Title: Proteome of Aeromonas rivuli cells grown on glucose in minimal medium [1-438 of 1316]

Aeromonas rivuli is a freshwater gammaproteobacterium that is often found in non-chlorinated drinking water distribution systems. Cells of the type strain were grown aerobically in shake flasks in M9 minimal salts medium with glucose as the carbon source. They were harvested at the growth plateau, and whole cell pellets were lysed and digested for shotgun proteomics.

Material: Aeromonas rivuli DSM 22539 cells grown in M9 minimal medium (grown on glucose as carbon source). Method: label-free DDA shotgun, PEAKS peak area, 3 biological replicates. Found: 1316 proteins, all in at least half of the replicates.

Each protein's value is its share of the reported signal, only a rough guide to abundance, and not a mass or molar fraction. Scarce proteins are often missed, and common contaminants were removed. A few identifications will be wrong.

WP_224431042.1 (maltoporin): 6.3%; WP_042040660.1 (porin OmpA): 5.4%; WP_042041428.1 (autotransporter): 4.8%; WP_042040659.1 (porin OmpA): 2.5%; WP_224431040.1 (PTS glucose transporter subunit IIBC): 2.5%; WP_042043020.1 (chaperonin GroEL): 2.1%; WP_042039790.1 (methionine ABC transporter substrate-binding lipoprotein MetQ): 1.9%; WP_198135265.1 (formate C-acetyltransferase): 1.6%; WP_042044143.1 (porin): 1.3%; WP_042042215.1 (bifunctional acetaldehyde-CoA/alcohol dehydrogenase): 1.3%; WP_005890912.1 (50S ribosomal protein L5): 1.3%; WP_042042627.1 (glutamate--ammonia ligase): 1.2%; WP_042042982.1 (phosphopyruvate hydratase): 1.1%; WP_033129683.1 (type I glyceraldehyde-3-phosphate dehydrogenase): 1.1%; WP_042041571.1 (cytochrome ubiquinol oxidase subunit I): 1%; WP_042041977.1 (class II fructose-bisphosphate aldolase): 1%; WP_005307997.1 (DNA-directed RNA polymerase subunit alpha): 0.99%; WP_042042612.1 (Re/Si-specific NAD(P)(+) transhydrogenase subunit alpha): 0.85%; WP_042044275.1 (argininosuccinate synthase): 0.78%; WP_042040796.1 (Na(+)-translocating NADH-quinone reductase subunit A): 0.75%; WP_224430609.1 (5-methyltetrahydropteroyltriglutamate--homocysteine S-methyltransferase): 0.73%; WP_042044314.1 (glycine zipper 2TM domain-containing protein): 0.69%; WP_042043870.1 (type VI secretion system contractile sheath large subunit): 0.68%; WP_224431936.1 (pyruvate dehydrogenase complex dihydrolipoyllysine-residue acetyltransferase): 0.66%.
WP_042042684.1 (molecular chaperone DnaK): 0.66%; WP_005897212.1 (Lpp/OprI family alanine-zipper lipoprotein): 0.65%; WP_042042617.1 (ATP-dependent chaperone ClpB): 0.61%; WP_042043141.1 (molecular chaperone HtpG): 0.59%; WP_005307991.1 (30S ribosomal protein S13): 0.54%; WP_042041895.1 (DegQ family serine endoprotease): 0.52%; WP_005890900.1 (30S ribosomal protein S3): 0.51%; WP_005895384.1 (30S ribosomal protein S6): 0.49%; WP_042041298.1 (serine hydroxymethyltransferase): 0.49%; WP_042042644.1 (2 3-bisphosphoglycerate-independent phosphoglycerate mutase): 0.43%; WP_005901665.1 (co-chaperone GroES): 0.43%; WP_042039561.1 (NADP-dependent isocitrate dehydrogenase): 0.43%; WP_005907893.1 (ribose-phosphate pyrophosphokinase): 0.42%; WP_042040791.1 (NADH:ubiquinone reductase (Na(+)-transporting) subunit F): 0.42%; WP_042044280.1 (phosphoenolpyruvate carboxylase): 0.4%; WP_042043649.1 (elongation factor G): 0.37%; WP_042040794.1 (Na(+)-translocating NADH-quinone reductase subunit C): 0.37%; WP_042040215.1 (FKBP-type peptidyl-prolyl cis-trans isomerase): 0.36%; WP_042044021.1 (F0F1 ATP synthase subunit beta): 0.35%; WP_005315375.1 (DNA-binding protein HU-beta): 0.34%; WP_232301986.1 (extracellular solute-binding protein): 0.34%; WP_224432310.1 (ATP-dependent zinc metalloprotease FtsH): 0.34%; WP_042042300.1 (ABC transporter substrate-binding protein): 0.33%; WP_042042771.1 (mechanosensitive ion channel): 0.33%.
WP_042042613.1 (Re/Si-specific NAD(P)(+) transhydrogenase subunit beta): 0.32%; WP_042042404.1 (PrkA family serine protein kinase): 0.32%; WP_042039491.1 (superoxide dismutase): 0.32%; WP_042041779.1 (bifunctional aconitate hydratase 2/2-methylisocitrate dehydratase): 0.31%; WP_224431689.1 (TonB-dependent receptor): 0.3%; WP_042040893.1 (nitroreductase family protein): 0.3%; WP_052448159.1 (Ig-like domain-containing protein): 0.29%; WP_005892422.1 (30S ribosomal protein S16): 0.29%; WP_042041924.1 (PTS system regulator TmaR): 0.29%; WP_042043014.1 (porin): 0.28%; WP_042039820.1 (succinate dehydrogenase iron-sulfur subunit): 0.28%; WP_005892043.1 (30S ribosomal protein S2): 0.28%; WP_224431981.1 (outer membrane channel protein TolC): 0.28%; rpsS (Small ribosomal subunit protein uS19): 0.27%; WP_042043568.1 (glutamate synthase large subunit): 0.27%; WP_042042919.1 (30S ribosomal protein S1): 0.27%; WP_042039839.1 (ketol-acid reductoisomerase): 0.27%; WP_042043658.1 (DNA-directed RNA polymerase subunit beta'): 0.26%; WP_042041788.1 (pyruvate dehydrogenase (acetyl-transferring) homodimeric type): 0.26%; WP_017411392.1 (alkyl hydroperoxide reductase subunit C): 0.26%; WP_005895411.1 (S-ribosylhomocysteine lyase): 0.26%; WP_042039498.1 (adenylosuccinate lyase): 0.25%; WP_005890908.1 (50S ribosomal protein L14): 0.25%; WP_042042282.1 (phosphoglycerate dehydrogenase): 0.25%.
WP_042040962.1 (RNA chaperone Hfq): 0.25%; WP_042040337.1 (phosphate acetyltransferase): 0.24%; WP_042043661.1 (50S ribosomal protein L1): 0.24%; WP_224431592.1 (ADP-glyceromanno-heptose 6-epimerase): 0.24%; WP_224431979.1 (TIGR00153 family protein): 0.24%; WP_042041021.1 (FtsH protease activity modulator HflK): 0.23%; WP_042044276.1 (ornithine carbamoyltransferase): 0.23%; WP_224430441.1 (citrate synthase): 0.23%; WP_042043164.1 (6-phosphofructokinase): 0.23%; WP_042041718.1 (porin OmpA): 0.23%; hupA (DNA-binding protein HU-alpha): 0.23%; WP_042044019.1 (F0F1 ATP synthase subunit alpha): 0.23%; WP_005907529.1 (TolC family outer membrane protein): 0.23%; WP_042644447.1 (elongation factor Tu): 0.22%; WP_005896734.1 (cAMP-activated global transcriptional regulator CRP): 0.22%; WP_005908129.1 (integration host factor subunit beta): 0.22%; WP_042041634.1 (leucyl aminopeptidase): 0.21%; WP_042040960.1 (protease modulator HflC): 0.21%; WP_005899311.1 (acetolactate synthase small subunit): 0.21%; WP_042041331.1 (polyribonucleotide nucleotidyltransferase): 0.21%; WP_224430650.1 (purine nucleoside phosphoramidase): 0.2%; WP_224432145.1 (DUF2860 domain-containing protein): 0.2%; WP_042043873.1 (type VI secretion system contractile sheath small subunit): 0.2%; WP_083940371.1 (RNA-binding protein): 0.2%.
WP_042039915.1 (5-(carboxyamino)imidazole ribonucleotide mutase): 0.2%; WP_232301938.1 (FKBP-type peptidyl-prolyl cis-trans isomerase): 0.2%; WP_042040916.1 (D-alanyl-D-alanine carboxypeptidase): 0.19%; WP_042039999.1 (SDR family oxidoreductase): 0.19%; WP_042042973.1 (pyridoxine 5'-phosphate synthase): 0.19%; WP_005890915.1 (30S ribosomal protein S8): 0.19%; WP_042042342.1 (MarR family winged helix-turn-helix transcriptional regulator): 0.19%; WP_042044278.1 (N-acetyl-gamma-glutamyl-phosphate reductase): 0.19%; WP_042042411.1 (DNA topoisomerase (ATP-hydrolyzing) subunit A): 0.19%; WP_042039621.1 (acetolactate synthase 3 large subunit): 0.19%; WP_005892045.1 (translation elongation factor Ts): 0.19%; WP_224430438.1 (ribonuclease E): 0.18%; WP_042039783.1 (MotA/TolQ/ExbB proton channel family protein): 0.18%; WP_224431937.1 (dihydrolipoyl dehydrogenase): 0.18%; WP_042040754.1 (outer membrane protein assembly factor BamA): 0.18%; WP_042043734.1 (protein translocase subunit SecF): 0.18%; WP_042040626.1 (SRPBCC domain-containing protein): 0.18%; WP_224432453.1 (gamma-glutamyltransferase): 0.17%; WP_042040370.1 (gamma-glutamyltransferase): 0.17%; WP_224431767.1 (elongation factor Tu): 0.17%; WP_224430716.1 (glutamate synthase large subunit): 0.17%, seen in 2 of 3; WP_042042663.1 (50S ribosomal protein L2): 0.17%; WP_042040364.1 (pyruvate kinase PykF): 0.17%; WP_224432446.1 (pyruvate kinase PykF): 0.17%.
WP_042043567.1 (FAD-dependent oxidoreductase): 0.17%; WP_042043937.1 (efflux RND transporter periplasmic adaptor subunit): 0.17%; WP_224432140.1 (phosphoribosylaminoimidazolesuccinocarboxamide synthase): 0.16%; WP_042043126.1 (trigger factor): 0.16%; WP_042043659.1 (DNA-directed RNA polymerase subunit beta): 0.16%; WP_042040591.1 (pyruvate kinase): 0.16%; WP_042039826.1 (succinate--CoA ligase subunit alpha): 0.16%; WP_042044176.1 (50S ribosomal protein L9): 0.16%; WP_042042199.1 (penicillin-binding protein activator LpoB): 0.16%; WP_042019612.1 (50S ribosomal protein L13): 0.16%; WP_005901834.1 (30S ribosomal protein S7): 0.15%; WP_042040377.1 (phosphoenolpyruvate-protein phosphotransferase PtsI): 0.15%; WP_224431590.1 (LTA synthase family protein): 0.15%; WP_224431038.1 (2 3 4 5-tetrahydropyridine-2 6-dicarboxylate N-succinyltransferase): 0.14%; WP_005890899.1 (50S ribosomal protein L22): 0.14%; WP_005899993.1 (preprotein translocase subunit YajC): 0.14%; WP_224430649.1 (YcfL family protein): 0.14%; WP_224432956.1 (chorismate mutase): 0.14%; rpsR (Small ribosomal subunit protein bS18): 0.14%; WP_042042455.1 (quinone-dependent dihydroorotate dehydrogenase): 0.13%; WP_224431888.1 (lipid asymmetry maintenance ABC transporter permease subunit MlaE): 0.13%; WP_224430679.1 (aminomethyl-transferring glycine dehydrogenase): 0.12%; WP_042044020.1 (F0F1 ATP synthase subunit gamma): 0.12%; WP_224431527.1 (2-hydroxyacid dehydrogenase): 0.12%.
WP_042040728.1 (glycosyltransferase family 2 protein): 0.12%; WP_042040826.1 (autonomous glycyl radical cofactor GrcA): 0.12%; WP_042039693.1 (ribosome-associated translation inhibitor RaiA): 0.12%; WP_042040699.1 (tetratricopeptide repeat protein): 0.12%; WP_042039730.1 (aspartate--tRNA ligase): 0.12%; WP_042042944.1 (asparagine--tRNA ligase): 0.12%; WP_042043982.1 (Hsp20 family protein): 0.12%; WP_224430462.1 (3-deoxy-7-phosphoheptulonate synthase AroG): 0.12%; WP_224430440.1 (2-oxoglutarate dehydrogenase complex dihydrolipoyllysine-residue succinyltransferase): 0.12%; WP_042042276.1 (carbamoyl-phosphate synthase large subunit): 0.12%; WP_224431246.1 (phosphoglycerate kinase): 0.11%; WP_224431899.1 (cytochrome c1): 0.11%; WP_042040946.1 (lysine--tRNA ligase): 0.11%; WP_198135309.1 (transcription termination/antitermination protein NusG): 0.11%; WP_042041561.1 (peptidoglycan-associated lipoprotein Pal): 0.11%; WP_005890881.1 (50S ribosomal protein L4): 0.11%; WP_224433058.1 (polyamine ABC transporter substrate-binding protein): 0.11%; WP_042043983.1 (Hsp20 family protein): 0.11%; WP_042041324.1 (transcription termination factor NusA): 0.11%; WP_042042023.1 (outer membrane beta-barrel protein): 0.1%; WP_224432649.1 (phosphoribosylformylglycinamidine synthase): 0.1%; WP_042041064.1 (50S ribosome-binding protein YggL): 0.1%; WP_042043939.1 (multidrug efflux RND transporter permease subunit): 0.1%; WP_005307985.1 (50S ribosomal protein L30): 0.1%.
WP_042041308.1 (ABC transporter substrate-binding protein): 0.1%; WP_042040763.1 (2 3 4 5-tetrahydropyridine-2 6-dicarboxylate N-succinyltransferase): 0.1%, seen in 2 of 3; WP_224430533.1 (peptidylprolyl isomerase): 0.1%; WP_042039819.1 (succinate dehydrogenase flavoprotein subunit): 0.1%; WP_042041727.1 (4-hydroxy-tetrahydrodipicolinate synthase): 0.1%; WP_005908201.1 (50S ribosomal protein L25): 0.1%; WP_005891096.1 (stringent starvation protein A): 0.099%; WP_005890919.1 (50S ribosomal protein L18): 0.099%; WP_042043962.1 (thioredoxin TrxA): 0.097%; WP_042040379.1 (cysteine synthase A): 0.097%; WP_042042661.1 (50S ribosomal protein L3): 0.096%; WP_005904838.1 (malate dehydrogenase): 0.096%; WP_224432841.1 (methionine--tRNA ligase): 0.096%; WP_224432013.1 (alanine--tRNA ligase): 0.095%; WP_042041562.1 (Tol-Pal system beta propeller repeat protein TolB): 0.094%; WP_005892418.1 (50S ribosomal protein L19): 0.093%; WP_042043991.1 (DNA topoisomerase (ATP-hydrolyzing) subunit B): 0.093%; WP_042041003.1 (nucleotide 5'-monophosphate nucleosidase PpnN): 0.093%; WP_042042685.1 (nucleotide exchange factor GrpE): 0.091%; WP_042044114.1 (TetR/AcrR family transcriptional regulator): 0.091%; WP_042042446.1 (cytochrome-c oxidase cbb3-type subunit II): 0.09%; WP_157013878.1 (outer membrane protein assembly factor BamC): 0.087%; WP_042041110.1 (ABC transporter permease): 0.086%; WP_224432094.1 (ABC transporter permease): 0.086%.
WP_005901820.1 (50S ribosomal protein L10): 0.086%; WP_042041451.1 (DNA starvation/stationary phase protection protein): 0.085%; WP_042044304.1 (GspG family T2SS major pseudopilin variant ExeG): 0.085%; WP_042040335.1 (acetate kinase): 0.084%; WP_005319702.1 (30S ribosomal protein S11): 0.084%; WP_224432414.1 (adenylosuccinate synthetase): 0.083%; WP_224431060.1 (outer membrane protein OmpK): 0.082%; WP_005908994.1 (integration host factor subunit alpha): 0.082%; WP_042041574.1 (proline--tRNA ligase): 0.082%; WP_042039764.1 (universal stress protein): 0.081%; WP_224432211.1 (universal stress protein): 0.081%; WP_042040130.1 (pseudouridine-5'-phosphate glycosidase): 0.081%; WP_224432620.1 (aspartate/tyrosine/aromatic aminotransferase): 0.08%; WP_005904813.1 (P-II family nitrogen regulator): 0.079%; WP_042040760.1 (UMP kinase): 0.079%; WP_224432611.1 (hypothetical protein): 0.079%; WP_005905568.1 (ribosome modulation factor): 0.079%; WP_042041018.1 (methyl-accepting chemotaxis protein): 0.079%; WP_042040751.1 (lipid-A-disaccharide synthase): 0.078%; WP_042040876.1 (succinate dehydrogenase/fumarate reductase iron-sulfur subunit): 0.078%; WP_224432682.1 (protein translocase subunit SecD): 0.078%; WP_042040200.1 (MliC family protein): 0.078%; WP_224431673.1 (alpha/beta fold hydrolase): 0.078%; WP_224430639.1 (NAD(P)/FAD-dependent oxidoreductase): 0.078%.
WP_042041800.1 (preprotein translocase subunit SecA): 0.077%; WP_224430681.1 (FdhF/YdeP family oxidoreductase): 0.077%; WP_005324242.1 (NADH-quinone oxidoreductase subunit NuoI): 0.076%; WP_005890922.1 (30S ribosomal protein S5): 0.076%; WP_042040585.1 (TolC family protein): 0.076%; WP_042041633.1 (LPS export ABC transporter permease LptF): 0.076%; WP_042039540.1 (Wzz/FepE/Etk N-terminal domain-containing protein): 0.076%; WP_224432855.1 (phenylalanine--tRNA ligase subunit alpha): 0.075%; WP_005891146.1 (cell division protein FtsZ): 0.075%; WP_224431789.1 (signal recognition particle-docking protein FtsY): 0.074%; WP_042043129.1 (endopeptidase La): 0.074%; WP_042041139.1 (acetate kinase): 0.072%; WP_005890917.1 (50S ribosomal protein L6): 0.072%; WP_224432695.1 (DUF4115 domain-containing protein): 0.072%; WP_042039614.1 (3-isopropylmalate dehydratase large subunit): 0.072%; WP_042040841.1 (aspartate aminotransferase family protein): 0.071%; WP_042044418.1 (HTH-type transcriptional regulator Cbl): 0.07%; WP_042043142.1 (adenylate kinase): 0.07%; WP_042043660.1 (50S ribosomal protein L7/L12): 0.069%; WP_042041199.1 (universal stress protein): 0.068%; WP_042042393.1 (methionine--tRNA ligase): 0.067%, seen in 2 of 3; WP_224431705.1 (branched-chain amino acid transaminase): 0.066%; WP_224432150.1 (methionine ABC transporter ATP-binding protein MetN): 0.065%; WP_042043919.1 (winged helix-turn-helix domain-containing protein): 0.065%.
WP_224432524.1 (tryptophan synthase subunit beta): 0.065%; WP_042043700.1 (LemA family protein): 0.065%; WP_224432661.1 (LemA family protein): 0.065%; WP_042044000.1 (membrane protein insertase YidC): 0.065%; WP_042043920.1 (DUF1523 family protein): 0.064%; WP_005891084.1 (30S ribosomal protein S9): 0.064%, seen in 2 of 3; WP_042041108.1 (DUF2796 domain-containing protein): 0.064%; WP_042043232.1 (GFA family protein): 0.064%; WP_005303128.1 (HPr family phosphocarrier protein): 0.064%; WP_224431557.1 (DUF2799 domain-containing protein): 0.063%; WP_224430748.1 (maltose/maltodextrin ABC transporter substrate-binding protein MalE): 0.063%; WP_042040032.1 (uroporphyrinogen-III C-methyltransferase): 0.063%; WP_232301987.1 (polyamine ABC transporter substrate-binding protein): 0.063%, seen in 2 of 3; WP_005890905.1 (30S ribosomal protein S17): 0.063%; WP_224430526.1 (ferrochelatase): 0.062%; WP_042043464.1 (maltose ABC transporter permease MalF): 0.062%; WP_224431070.1 (glutathione synthase): 0.062%; WP_042040865.1 (PBP1A family penicillin-binding protein): 0.061%; WP_224432468.1 (threonine synthase): 0.061%; WP_042040372.1 (recombination-associated protein RdgC): 0.06%; WP_224431022.1 (M13 family metallopeptidase): 0.059%; WP_224431815.1 (diaminopimelate decarboxylase): 0.059%; WP_224431307.1 (isoleucine--tRNA ligase): 0.059%; WP_042041885.1 (penicillin-binding protein activator): 0.058%.
WP_042042904.1 (glycine zipper 2TM domain-containing protein): 0.058%; WP_224433051.1 (GspL family type II secretion system protein ExeL): 0.058%; WP_042041105.1 (inorganic diphosphatase): 0.058%; WP_042041117.1 (sulfate adenylyltransferase subunit CysD): 0.057%; WP_042043254.1 (magnesium/cobalt transporter CorA): 0.057%; WP_042039711.1 (replication initiation negative regulator SeqA): 0.056%; WP_224430705.1 (glutamine-hydrolyzing carbamoyl-phosphate synthase small subunit): 0.056%; rplU (Large ribosomal subunit protein bL21): 0.056%; WP_042040813.1 (methionine adenosyltransferase): 0.055%; WP_224431028.1 (acetyl-CoA carboxylase carboxyl transferase subunit alpha): 0.055%; WP_042044018.1 (F0F1 ATP synthase subunit delta): 0.055%; WP_042039940.1 (trimethylamine-N-oxide reductase TorA): 0.055%; WP_224431182.1 (alpha/beta hydrolase): 0.055%; WP_224430558.1 (type VI secretion system ATPase TssH): 0.054%; WP_042039840.1 (glucose-6-phosphate isomerase): 0.054%; WP_042042553.1 (ribonuclease E activity regulator RraA): 0.054%; WP_042042835.1 (outer membrane protein transport protein): 0.054%; WP_042040297.1 (aminodeoxychorismate/anthranilate synthase component II): 0.053%; WP_224432527.1 (aminodeoxychorismate/anthranilate synthase component II): 0.053%; WP_042040657.1 (helix-turn-helix domain-containing protein): 0.053%; WP_042044298.1 (GspN family type II secretion system protein ExeN): 0.053%; WP_224430663.1 (HlyD family secretion protein): 0.053%; WP_042039681.1 (endonuclease/exonuclease/phosphatase family protein): 0.052%; WP_224431637.1 (tRNA uridine-5-carboxymethylaminomethyl(34) synthesis enzyme MnmG): 0.052%.
WP_042043468.1 (MipA/OmpV family protein): 0.052%; WP_042042911.1 (H-NS histone family protein): 0.052%; WP_042042990.1 (peptidoglycan DD-metalloendopeptidase family protein): 0.051%; WP_224432312.1 (phosphoglucosamine mutase): 0.051%; WP_005907772.1 (methylenetetrahydrofolate reductase): 0.051%; WP_005906805.1 (PTS glucose transporter subunit IIA): 0.051%; WP_042044277.1 (acetylglutamate kinase): 0.051%; WP_224432290.1 (acetyl-CoA carboxylase biotin carboxyl carrier protein): 0.05%; WP_042041151.1 (isopenicillin N synthase family oxygenase): 0.05%; WP_042040347.1 (glutamate--tRNA ligase): 0.05%; WP_224432129.1 (glutamate--tRNA ligase): 0.05%; WP_042039667.1 (phosphoribosylformylglycinamidine cyclo-ligase): 0.05%; WP_042042863.1 (aspartate-semialdehyde dehydrogenase): 0.05%; WP_005893194.1 (F0F1 ATP synthase subunit epsilon): 0.049%; WP_042041119.1 (SPFH/Band 7/PHB domain protein): 0.049%; WP_224432505.1 (DUF3634 family protein): 0.049%; WP_042040905.1 (zinc ribbon-containing protein): 0.048%; WP_042043896.1 (hypothetical protein): 0.048%; WP_042043215.1 (ATP phosphoribosyltransferase): 0.047%; WP_224430801.1 (molybdate ABC transporter substrate-binding protein): 0.047%; WP_224432778.1 (sigma-70 family RNA polymerase sigma factor): 0.047%; WP_042040116.1 (3-phosphoshikimate 1-carboxyvinyltransferase): 0.047%; WP_042044238.1 (thiol peroxidase): 0.047%; WP_224431330.1 (thiol peroxidase): 0.047%.
WP_042043657.1 (transcriptional regulator): 0.046%; WP_042039636.1 (carbonate dehydratase): 0.046%; WP_042041907.1 (ribosome hibernation promoting factor): 0.046%; WP_042041313.1 (flagellar motor protein PomA): 0.046%; WP_224430756.1 (bifunctional chorismate mutase/prephenate dehydrogenase): 0.045%; WP_042039615.1 (3-isopropylmalate dehydrogenase): 0.045%; WP_042043149.1 (glucose-1-phosphate adenylyltransferase): 0.045%; WP_042039784.1 (MotA/TolQ/ExbB proton channel family protein): 0.045%; WP_042042493.1 (3-oxoacyl-ACP reductase FabG): 0.044%; WP_042043460.1 (DUF3413 domain-containing protein): 0.044%; WP_042040595.1 (acyl-CoA dehydrogenase): 0.044%; WP_042043709.1 (asparagine synthase B): 0.044%; WP_042043384.1 (GTP cyclohydrolase I FolE): 0.044%; WP_042040799.1 (YajG family lipoprotein): 0.043%; WP_042043440.1 (glycerol-3-phosphate transporter): 0.043%; WP_005901832.1 (30S ribosomal protein S12): 0.043%; WP_042042283.1 (SIMPL domain-containing protein): 0.043%; WP_042043399.1 (biosynthetic arginine decarboxylase): 0.042%; WP_042042533.1 (glutamine synthetase family protein): 0.042%; WP_005890925.1 (50S ribosomal protein L15): 0.042%; WP_042040767.1 (MalM family protein): 0.042%; WP_224432692.1 (aminopeptidase PepB): 0.042%; WP_042041637.1 (valine--tRNA ligase): 0.041%; WP_042040388.1 (two-component system response regulator ArcA): 0.041%.
WP_224432222.1 (pseudouridine-5'-phosphate glycosidase): 0.041%, seen in 2 of 3; WP_198135231.1 (MurR/RpiR family transcriptional regulator): 0.041%; WP_224431014.1 (glutathione S-transferase N-terminal domain-containing protein): 0.04%; WP_042042981.1 (CTP synthase (glutamine hydrolyzing)): 0.04%; WP_042043953.1 (lipase): 0.04%; WP_042043998.1 (amino acid ABC transporter ATP-binding protein): 0.04%; WP_042043855.1 (type VI secretion system ATPase TssH): 0.039%, seen in 2 of 3; WP_042042539.1 (polyamine ABC transporter ATP-binding protein): 0.039%; WP_042040853.1 (tryptophan--tRNA ligase): 0.039%; WP_224430820.1 (polyphosphate kinase 1): 0.038%; WP_042043343.1 (polyphosphate kinase 1): 0.038%; WP_042044017.1 (F0F1 ATP synthase subunit B): 0.038%; WP_224432734.1 (alanine dehydrogenase): 0.038%; WP_042041069.1 (PLP-dependent aminotransferase family protein): 0.038%; WP_042040087.1 (TAXI family TRAP transporter solute-binding subunit): 0.038%; WP_042042903.1 (thioredoxin-disulfide reductase): 0.038%; WP_042042461.1 (DUF3466 family protein): 0.038%; WP_005893847.1 (uracil phosphoribosyltransferase): 0.038%; WP_042044165.1 (glutamate--cysteine ligase): 0.037%; WP_224431282.1 (glutamate--cysteine ligase): 0.037%; WP_042040118.1 (3-phosphoserine/phosphohydroxythreonine transaminase): 0.037%; WP_042043765.1 (outer membrane protein assembly factor BamB): 0.037%; WP_005890807.1 (rhodanese-like domain-containing protein): 0.037%; WP_224431046.1 (hypothetical protein): 0.036%.
WP_042043124.1 (5'-deoxynucleotidase): 0.036%; WP_042044279.1 (acetylornithine deacetylase): 0.036%; WP_016352267.1 (50S ribosomal protein L11): 0.036%; WP_042042409.1 (ribonucleoside-diphosphate reductase subunit alpha): 0.036%; WP_224432850.1 (ribonucleoside-diphosphate reductase subunit alpha): 0.036%; WP_042043704.1 (aldo/keto reductase family oxidoreductase): 0.035%; WP_042039740.1 (alpha-L-glutamate ligase-like protein): 0.035%; WP_005893461.1 (peptide deformylase): 0.035%; WP_042042725.1 (isoprenoid biosynthesis glyoxalase ElbB): 0.035%; WP_224431653.1 (glutathione-disulfide reductase): 0.035%; WP_042044042.1 (glutathione-disulfide reductase partial): 0.035%; WP_042040664.1 (NAD-dependent malic enzyme): 0.035%; WP_005903968.1 (transcription elongation factor GreA): 0.034%; WP_005895976.1 (cell division topological specificity factor MinE): 0.034%; WP_157013990.1 (DUF6279 family lipoprotein): 0.034%; WP_042039899.1 (glutamine amidotransferase): 0.034%; WP_042044291.1 (cystathionine gamma-synthase): 0.034%; WP_042043466.1 (sn-glycerol-3-phosphate ABC transporter ATP-binding protein UgpC): 0.034%, seen in 2 of 3; WP_042040674.1 (peroxiredoxin): 0.033%; WP_042041303.1 (bifunctional 3 4-dihydroxy-2-butanone-4-phosphate synthase/GTP cyclohydrolase II): 0.033%; WP_005890910.1 (50S ribosomal protein L24): 0.033%; WP_224432735.1 (DNA translocase FtsK 4TM domain-containing protein): 0.033%; WP_042041892.1 (ubiquinol-cytochrome c reductase iron-sulfur subunit): 0.033%; WP_224430514.1 (triose-phosphate isomerase): 0.033%.
WP_224431164.1 (assimilatory sulfite reductase (NADPH) hemoprotein subunit): 0.033%; WP_224432251.1 (energy-dependent translational throttle protein EttA): 0.033%; WP_042042885.1 (phage shock protein PspA): 0.033%; WP_224431707.1 (threonine ammonia-lyase biosynthetic): 0.033%; WP_042044436.1 (glycogen/starch/alpha-glucan phosphorylase): 0.032%; WP_042044307.1 (GspD family T2SS secretin variant ExeD): 0.032%; WP_042042607.1 (methyl-accepting chemotaxis protein): 0.032%; WP_005890929.1 (30S ribosomal protein S4): 0.032%; WP_042039968.1 (response regulator transcription factor): 0.032%; WP_042041985.1 (TIGR04211 family SH3 domain-containing protein): 0.032%; WP_042040812.1 (transketolase): 0.032%; WP_042040906.1 (leucine--tRNA ligase): 0.031%; WP_157014084.1 (hypothetical protein): 0.031%; WP_224431229.1 (GTP diphosphokinase): 0.031%; WP_224431486.1 (aspartate carbamoyltransferase): 0.031%; WP_224431706.1 (dihydroxy-acid dehydratase): 0.031%; WP_224430456.1 (glutamine-hydrolyzing GMP synthase): 0.031%; WP_042043862.1 (type VI secretion system lipoprotein TssJ): 0.031%; WP_042043949.1 (high-affinity branched-chain amino acid ABC transporter ATP-binding protein LivG): 0.031%; WP_042043751.1 (aminopeptidase PepB): 0.031%; WP_084218143.1 (fumarate reductase (quinol) flavoprotein subunit): 0.031%; WP_005307999.1 (50S ribosomal protein L17): 0.03%; WP_005905044.1 (30S ribosomal protein S15): 0.03%; WP_224431610.1 (OmpA family lipoprotein): 0.03%.
WP_042039656.1 (phosphate signaling complex protein PhoU): 0.03%; WP_042042968.1 (signal peptidase I): 0.03%; WP_042043361.1 (nitrate reductase catalytic subunit NapA): 0.03%; WP_042041114.1 (adenylyl-sulfate kinase): 0.03%; WP_042040666.1 (DUF2498 family protein): 0.03%; WP_005911261.1 (50S ribosomal protein L27): 0.03%; WP_042039825.1 (ADP-forming succinate--CoA ligase subunit beta): 0.03%; WP_042040625.1 (6-phospho-beta-glucosidase): 0.03%; WP_224430949.1 (6-phospho-beta-glucosidase): 0.03%; WP_042041909.1 (LPS export ABC transporter ATP-binding protein): 0.029%; rpmC (Large ribosomal subunit protein uL29): 0.029%; WP_224433015.1 (cold-shock protein): 0.029%; WP_042041887.1 (division/outer membrane stress-associated lipid-binding lipoprotein): 0.029%; WP_224432271.1 (hypothetical protein): 0.029%; WP_042042677.1 (outer membrane protein assembly factor BamD): 0.029%; WP_042042087.1 (cysteine--tRNA ligase): 0.029%; WP_042040753.1 (OmpH family outer membrane protein): 0.029%; WP_224432632.1 (cysteine--tRNA ligase): 0.029%; WP_042039789.1 (ABC transporter permease): 0.029%; WP_224433007.1 (glutathione S-transferase N-terminal domain-containing protein): 0.029%; WP_042043848.1 (type VI secretion system ImpA family N-terminal domain-containing protein): 0.028%; WP_224430556.1 (type VI secretion system membrane subunit TssM): 0.028%; WP_042040166.1 (peptidylprolyl isomerase SurA): 0.028%; WP_042039566.1 (menaquinone-dependent protoporphyrinogen IX dehydrogenase): 0.028%.
WP_224432673.1 (FAD-binding oxidoreductase): 0.028%; WP_042043737.1 (lipoprotein NlpI): 0.028%; WP_042042842.1 (beta-ketoacyl-ACP synthase I): 0.028%; WP_042044445.1 (fumarate hydratase): 0.028%; WP_224432293.1 (trimethylamine-N-oxide reductase TorA): 0.027%; WP_224431568.1 (orotate phosphoribosyltransferase): 0.027%.

The most abundant proteins are outer membrane porins, including maltoporin and OmpA, together with the glucose-specific PTS transporter subunit IIBC and the chaperonin GroEL. Glycolytic enzymes also rank high, as do formate C-acetyltransferase and the bifunctional acetaldehyde-CoA/alcohol dehydrogenase, which are typical of fermentative glucose metabolism.